**RAC1 – Rac family small GTPase 1, Felis catus**

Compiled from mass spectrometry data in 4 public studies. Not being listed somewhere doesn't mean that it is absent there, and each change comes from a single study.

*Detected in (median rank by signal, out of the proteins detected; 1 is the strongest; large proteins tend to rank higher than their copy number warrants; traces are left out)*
- adipose tissue: #120 of 350 (1 study)
- connective tissue: #280 of 1800 (1 study)
- oocytes: #630 of 3200 (1 study)
- renal medulla: #560 of 2400 (1 study)
- skeletal muscle: #570 of 2100 (1 study)
- renal cortex: #810 of 2600 (1 study)
- blood serum: #960 of 1600 (1 study)